**Lysine acetylation in human JJN3 myeloma cells after KANSL2 knockout [1-182 of 730]**

KANSL2 is a subunit of the non-specific lethal (NSL) complex, which together with the acetyltransferase KAT8 acetylates histone H4 lysine 16 and non-histone proteins. JJN3 multiple myeloma cells were depleted of KANSL2 using a CRISPR-based approach, described by the authors as a knockout, and compared with control cells. Acetyl-lysine peptides were antibody-enriched and quantified by isobaric-tag mass spectrometry.

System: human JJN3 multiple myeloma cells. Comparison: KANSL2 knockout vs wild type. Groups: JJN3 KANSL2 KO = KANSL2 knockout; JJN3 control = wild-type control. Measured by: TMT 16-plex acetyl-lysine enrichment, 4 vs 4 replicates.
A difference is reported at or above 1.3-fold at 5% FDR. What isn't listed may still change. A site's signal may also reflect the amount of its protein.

Of 12810 acetylation sites tested, 386 were higher and 344 lower in “JJN3 KANSL2 KO” than in “JJN3 control”.

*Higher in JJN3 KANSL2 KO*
gene_name	site	accession	protein_name	factor	consistent_replicates
MAPRE2	K156	Q15555	Microtubule-associated protein RP/EB family member 2	3.6x	4/4
PLAG1	K90	Q6DJT9	Zinc finger protein PLAG1	3.1x	4/4
EIF5A	K47	P63241	Eukaryotic translation initiation factor 5A	2.7x	4/4
SREBF1	K333	P36956	Sterol regulatory element-binding protein 1	2.7x	4/4
CIITA	K144	P33076	MHC class II transactivator	2.6x	4/4
NFE2L1	K205	Q14494	Nuclear factor erythroid 2-related factor 1	2.6x	4/4
TRIM33	K796	Q9UPN9	E3 ubiquitin-protein ligase TRIM33	2.4x	4/4
KMT2B	K996	Q9UMN6	Histone-lysine N-methyltransferase 2B	2.3x	4/4
CLIC1	K49	O00299	Chloride intracellular channel protein 1	2.2x	4/4
RRS1	K333	Q15050	Ribosome biogenesis regulatory protein homolog	2.1x	4/4
TLE4	K237	Q04727	Transducin-like enhancer protein 4	2.1x	4/4
RANBP2	K2279	P49792	E3 SUMO-protein ligase RanBP2	2.1x	4/4
SETBP1	K1451	Q9Y6X0	SET-binding protein	2.1x	4/4
SFPQ	K208	P23246	Splicing factor, proline- and glutamine-rich	2.1x	4/4
CCNT1	K404	O60563	Cyclin-T1	2x	4/4
ARID1A	K1382	O14497	AT-rich interactive domain-containing protein 1A	2x	4/4
ZC3H7B	K906	Q9UGR2	Zinc finger CCCH domain-containing protein 7B	2x	4/4
TRIM33	K861	Q9UPN9	E3 ubiquitin-protein ligase TRIM33	2x	4/4
CCNT1	K390	O60563	Cyclin-T1	2x	4/4
GLTP	K66	Q9NZD2	Glycolipid transfer protein	2x	4/4
MAF	K283	O75444	Transcription factor Maf	2x	4/4
SFPQ	K211	P23246	Splicing factor, proline- and glutamine-rich	2x	4/4
UBAP2L	K484	Q14157	Ubiquitin-associated protein 2-like	2x	4/4
EWSR1	K641	Q01844	RNA-binding protein EWS	1.9x	4/4
CCT5	K232	P48643	T-complex protein 1 subunit epsilon	1.9x	4/4
PYGO1	K321	Q9Y3Y4	Pygopus homolog 1	1.9x	4/4
SMARCA4/SMARCA2	K461	P51532	SWI/SNF-related matrix-associated actin-dependent regulator of chromatin subfamily A member 4	1.9x	4/4
TLE1	K225	Q04724	Transducin-like enhancer protein 1	1.9x	4/4
DAP	K20	P51397	Death-associated protein 1	1.9x	4/4
FAM107B	K50	Q9H098	Protein FAM107B	1.9x	4/4
ZC3H4	K776	Q9UPT8	Zinc finger CCCH domain-containing protein 4	1.9x	4/4
ZMIZ2	K701	Q8NF64	Zinc finger MIZ domain-containing protein 2	1.9x	4/4
DPF2	K258	Q92785	Zinc finger protein ubi-d4	1.9x	4/4
NUP50	K8	Q9UKX7	Nuclear pore complex protein Nup50	1.8x	4/4
NOTCH2	K2101	Q04721	Neurogenic locus notch homolog protein 2	1.8x	4/4
EWSR1	K644	Q01844	RNA-binding protein EWS	1.8x	4/4
NCOA3	K687	Q9Y6Q9	Nuclear receptor coactivator 3	1.8x	4/4
SMARCC1	K359	Q92922	SWI/SNF complex subunit SMARCC1	1.8x	4/4
RRS1	K352	Q15050	Ribosome biogenesis regulatory protein homolog	1.8x	4/4
NELFA	K255	Q9H3P2	Negative elongation factor A	1.8x	4/4
BCL9	K418	O00512	B-cell CLL/lymphoma 9 protein	1.8x	4/4
HSPA6	K499	P17066	Heat shock 70 kDa protein 6	1.8x	4/4
BCOR	K802	Q6W2J9	BCL-6 corepressor	1.8x	4/4
GNL3L	K502	Q9NVN8	Guanine nucleotide-binding protein-like 3-like protein	1.8x	4/4
MED13	K461	Q9UHV7	Mediator of RNA polymerase II transcription subunit 13	1.8x	4/4
SMARCA2	K431	P51531	SWI/SNF-related matrix-associated actin-dependent regulator of chromatin subfamily A member 2	1.8x	4/4
PQBP1	K174	O60828	Polyglutamine-binding protein 1	1.8x	4/4
AFF4	K876	Q9UHB7	AF4/FMR2 family member 4	1.8x	4/4
NCOA3	K620	Q9Y6Q9	Nuclear receptor coactivator 3	1.8x	4/4
LYSMD2	K195	Q8IV50	LysM and putative peptidoglycan-binding domain-containing protein 2	1.8x	4/4
SCAF4	K1072	O95104	SR-related and CTD-associated factor 4	1.8x	4/4
NACA	K63	F8VZJ2	Nascent polypeptide-associated complex subunit alpha	1.8x	4/4
ARID1A	K1662	O14497	AT-rich interactive domain-containing protein 1A	1.8x	4/4
TRIM33	K763	Q9UPN9	E3 ubiquitin-protein ligase TRIM33	1.8x	4/4
STAT4	K405	Q14765	Signal transducer and activator of transcription 4	1.8x	4/4
HNRNPU	K213	Q00839	Heterogeneous nuclear ribonucleoprotein U	1.7x	4/4
ZNF703	K141	Q9H7S9	Zinc finger protein 703	1.7x	4/4
THRAP3	K252	Q9Y2W1	Thyroid hormone receptor-associated protein 3	1.7x	4/4
DDX42	K5	Q86XP3	ATP-dependent RNA helicase DDX42	1.7x	4/4
SSB	K360	P05455	Lupus La protein	1.7x	4/4
SFPQ	K703	P23246	Splicing factor, proline- and glutamine-rich	1.7x	4/4
ATOX1	K60	O00244	Copper transport protein ATOX1	1.7x	4/4
ASH1L	K94	Q9NR48	Histone-lysine N-methyltransferase ASH1L	1.7x	4/4
AUTS2	K934	Q8WXX7	Autism susceptibility gene 2 protein	1.7x	4/4
JUNB	K284	P17275	Transcription factor JunB	1.7x	4/4
TRIM33	K769	Q9UPN9	E3 ubiquitin-protein ligase TRIM33	1.7x	4/4
AFF4	K627	Q9UHB7	AF4/FMR2 family member 4	1.7x	4/4
RPL14	K199	P50914	Large ribosomal subunit protein eL14	1.7x	4/4
LASP1	K205	Q14847	LIM and SH3 domain protein 1	1.7x	4/4
BHLHA15	K39	Q7RTS1	Class A basic helix-loop-helix protein 15	1.7x	4/4
NOP2	K797	P46087	28S rRNA (cytosine(4447)-C(5))-methyltransferase	1.7x	4/4
KMT5B	K2	Q4FZB7	Histone-lysine N-methyltransferase KMT5B	1.7x	4/4
RPS6	K230	P62753	Small ribosomal subunit protein eS6	1.7x	4/4
KMT2D	K4553	O14686	Histone-lysine N-methyltransferase 2D	1.7x	4/4
RRP15	K207	Q9Y3B9	RRP15-like protein	1.6x	4/4
THRAP3	K558	Q9Y2W1	Thyroid hormone receptor-associated protein 3	1.6x	4/4
DPF2	K216	Q92785	Zinc finger protein ubi-d4	1.6x	4/4
ILKAP	K75	Q9H0C8	Integrin-linked kinase-associated serine/threonine phosphatase 2C	1.6x	4/4
UBAP2L	K612	Q14157	Ubiquitin-associated protein 2-like	1.6x	4/4
ITM2C	K14	Q9NQX7	Integral membrane protein 2C	1.6x	4/4
DCAF4	K360	Q8WV16	DDB1- and CUL4-associated factor 4	1.6x	4/4
RPS24	K129	P62847	40S ribosomal protein S24	1.6x	4/4
PUM1	K150	Q14671	Pumilio homolog 1	1.6x	4/4
NOP53	K11	Q9NZM5	Ribosome biogenesis protein NOP53	1.6x	4/4
CNOT1	K1063	A5YKK6	CCR4-NOT transcription complex subunit 1	1.6x	4/4
NCOA6	K1815	Q14686	Nuclear receptor coactivator 6	1.6x	4/4
MAX	K24	P61244	Protein max	1.6x	4/4
LSP1	K316	P33241	Lymphocyte-specific protein 1	1.6x	4/4
ZMIZ1	K843	Q9ULJ6	Zinc finger MIZ domain-containing protein 1	1.6x	4/4
RPL4	K374	P36578	Large ribosomal subunit protein uL4	1.6x	4/4
RPL7L1	K47	Q6DKI1	60S ribosomal protein L7-like 1	1.6x	4/4

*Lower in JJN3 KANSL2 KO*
symbol	site	protein_id	protein	factor	consistent_replicates
MYH10	K1253	P35580	Myosin-10	5.3x	4/4
PHF20	K504	Q9BVI0	PHD finger protein 20	4.4x	4/4
MCRS1	K123	Q96EZ8	Microspherule protein 1	4.3x	4/4
PDK3	K43	Q15120	[Pyruvate dehydrogenase (acetyl-transferring)] kinase isozyme 3, mitochondrial	3.6x	4/4
KGD4	K83	P82909	Alpha-ketoglutarate dehydrogenase component 4	3.4x	4/4
MT2A	K56	P02795	Metallothionein-2	3.4x	4/4
MCRS1	K74	Q96EZ8	Microspherule protein 1	3.2x	4/4
F13A1	K622	P00488	Coagulation factor XIII A chain	3.1x	4/4
PHF8	K682	Q9UPP1	Histone lysine demethylase PHF8	3.1x	4/4
MCRS1	K130	Q96EZ8	Microspherule protein 1	3x	4/4
DLAT	K362	P10515	Dihydrolipoyllysine-residue acetyltransferase component of pyruvate dehydrogenase complex, mitochondrial	3x	4/4
HSPA9	K121	P38646	Stress-70 protein, mitochondrial	2.9x	4/4
FOXF1	K147	Q12946	Forkhead box protein F1	2.8x	4/4
C6orf89	K113	Q6UWU4	Bombesin receptor-activated protein C6orf89	2.7x	4/4
PYGL	K29	P06737	Alpha-1,4 glucan phosphorylase	2.7x	4/4
CARS2	K223	Q9HA77	Probable cysteine--tRNA ligase, mitochondrial	2.6x	4/4
DLAT	K376	P10515	Dihydrolipoyllysine-residue acetyltransferase component of pyruvate dehydrogenase complex, mitochondrial	2.5x	4/4
PLEK	K108	P08567	Pleckstrin	2.5x	4/4
DLAT	K368	P10515	Dihydrolipoyllysine-residue acetyltransferase component of pyruvate dehydrogenase complex, mitochondrial	2.4x	4/4
PRRC2C	K1581	Q9Y520	Protein PRRC2C	2.4x	4/4
PHF20	K211	Q9BVI0	PHD finger protein 20	2.4x	4/4
RECQL5	K869	O94762	ATP-dependent DNA helicase Q5	2.4x	4/4
RB1	K925	P06400	Retinoblastoma-associated protein	2.4x	4/4
DLST	K152	P36957	Dihydrolipoyllysine-residue succinyltransferase component of 2-oxoglutarate dehydrogenase complex, mitochondrial	2.4x	4/4
GPX3	K144	P22352	Glutathione peroxidase 6	2.3x	4/4
FRG1	K179	Q14331	Protein FRG1	2.2x	4/4
HSP90AB1	K223	P08238	Heat shock protein HSP 90-beta	2.2x	4/4
LANCL1	K128	O43813	Glutathione S-transferase LANCL1	2.2x	4/4
ILK	K426	Q13418	Integrin-linked protein kinase	2.2x	4/4
FKBP2	K36	P26885	Peptidyl-prolyl cis-trans isomerase FKBP2	2.2x	4/4
LLPH	K61	Q9BRT6	Protein LLP homolog	2.1x	4/4
WDR25	K340	Q64LD2	WD repeat-containing protein 25	2.1x	4/4
TUBA1A	K40	Q71U36	Tubulin alpha-1A chain	2.1x	4/4
LBR	K147	Q14739	Delta(14)-sterol reductase LBR	2.1x	4/4
MRPL12	K162	P52815	Large ribosomal subunit protein bL12m	2.1x	4/4
MCRS1	K68	Q96EZ8	Microspherule protein 1	2.1x	4/4
NFS1	K453	Q9Y697	Cysteine desulfurase	2.1x	4/4
MRE11	K609	P49959	Double-strand break repair protein MRE11	2.1x	4/4
PHF20	K491	Q9BVI0	PHD finger protein 20	2.1x	4/4
DBT	K82	P11182	Lipoamide acyltransferase component of branched-chain alpha-keto acid dehydrogenase complex, mitochondrial	2.1x	4/4
CDK5	K56	Q00535	Cyclin-dependent kinase 5	2.1x	4/4
RGN	K244	Q15493	Regucalcin	2.1x	4/4
PDLIM2	K282	Q96JY6	PDZ and LIM domain protein 2	2.1x	4/4
TMEM256	K43	Q8N2U0	Transmembrane protein 256	2.1x	4/4
RECQL	K613	P46063	ATP-dependent DNA helicase Q1	2.1x	4/4
TET1	K48	Q8NFU7	Methylcytosine dioxygenase TET1	2x	4/4
C11orf30	K536	E9PMC9	Protein EMSY	2x	4/4
VPS36	K205	Q86VN1	Vacuolar protein-sorting-associated protein 36	2x	4/4
HPF1	K27	Q9NWY4	Histone PARylation factor 1	2x	4/4
TIMM44	K73	O43615	Mitochondrial import inner membrane translocase subunit TIM44	2x	4/4
STMN1	K104	P16949	Stathmin	2x	4/4
RPF2	K270	Q9H7B2	Ribosome production factor 2 homolog	2x	4/4
STMN1	K9	P16949	Stathmin	2x	4/4
TFAM	K136	Q00059	Transcription factor A, mitochondrial	2x	4/4
UBN2	K572	Q6ZU65	Ubinuclein-2	2x	4/4
WDR3	K518	Q9UNX4	WD repeat-containing protein 3	2x	4/4
TRADD	K163	Q15628	Tumor necrosis factor receptor type 1-associated DEATH domain protein	2x	4/4
ZYX	K24	Q15942	Zyxin	2x	4/4
FERMT3	K419	Q86UX7	Fermitin family homolog 3	2x	4/4
KANSL2	K67	Q9H9L4	KAT8 regulatory NSL complex subunit 2	2x	4/4
HSPB1	K123	P04792	Heat shock protein beta-1	1.9x	4/4
HSP90AA5P	K81	Q58FG0	Putative heat shock protein HSP 90-alpha A5	1.9x	4/4
FNBP4	K648	Q8N3X1	Formin-binding protein 4	1.9x	4/4
MLLT11	K47	Q13015	Protein AF1q	1.9x	4/4
CHCHD3	K136	Q9NX63	MICOS complex subunit MIC19	1.9x	4/4
KANSL1	K331	Q7Z3B3	KAT8 regulatory NSL complex subunit 1	1.9x	4/4
CREBL2	K10	O60519	cAMP-responsive element-binding protein-like 2	1.9x	4/4
HSP90AB1/HSP90AB2P	K263	P08238	Heat shock protein HSP 90-beta	1.9x	4/4
CCDC124	K11	Q96CT7	Coiled-coil domain-containing protein 124	1.9x	4/4
TUBB4B	K58	P68371	Tubulin beta-4B chain	1.9x	4/4
CIPC	K169	Q9C0C6	CLOCK-interacting pacemaker	1.9x	4/4
PDHB	K188	P11177	Pyruvate dehydrogenase E1 component subunit beta, mitochondrial	1.9x	4/4
PLEK	K147	P08567	Pleckstrin	1.9x	4/4
HMGCL	K190	P35914	Hydroxymethylglutaryl-CoA lyase, mitochondrial	1.9x	4/4
PEX11B	K72	O96011	Peroxisomal membrane protein 11B	1.9x	4/4
CBR4	K190	Q8N4T8	3-oxoacyl-[acyl-carrier-protein] reductase	1.9x	4/4
ADSL	K295	P30566	Adenylosuccinate lyase	1.9x	4/4
HTATSF1	K581	O43719	17S U2 SnRNP complex component HTATSF1	1.9x	4/4
MMAB	K51	Q96EY8	Corrinoid adenosyltransferase MMAB	1.9x	4/4
TIMM44	K105	O43615	Mitochondrial import inner membrane translocase subunit TIM44	1.9x	4/4
HP1BP3	K468	Q5SSJ5	Heterochromatin protein 1-binding protein 3	1.9x	4/4
ANKRD12	K33	Q6UB98	Ankyrin repeat domain-containing protein 12	1.9x	4/4
XRCC1	K169	P18887	DNA repair protein XRCC1	1.9x	4/4
GRPEL2	K142	Q8TAA5	GrpE protein homolog 2, mitochondrial	1.9x	4/4
TSHZ1	K484	Q6ZSZ6	Teashirt homolog 1	1.9x	4/4
ATXN1L	K624	P0C7T5	Ataxin-1-like	1.9x	4/4
BRD4	K594	O60885	Bromodomain-containing protein 4	1.8x	4/4
MTX1	K227	Q13505	Metaxin-1	1.8x	4/4
ARHGEF1	K260	Q92888	Rho guanine nucleotide exchange factor 1	1.8x	4/4
SEPTIN9	K262	Q9UHD8	Septin-9	1.8x	4/4
SLC4A1AP	K34	Q9BWU0	Kanadaptin	1.8x	4/4

Sites on other NSL complex members fall, including KANSL1, MCRS1 at several lysines and PHF20, consistent with disruption of the complex. Several mitochondrial enzymes, including DLAT, DLST and HSPA9, also show lower acetylation. Site levels are not corrected for protein abundance, so some changes may reflect altered protein amounts.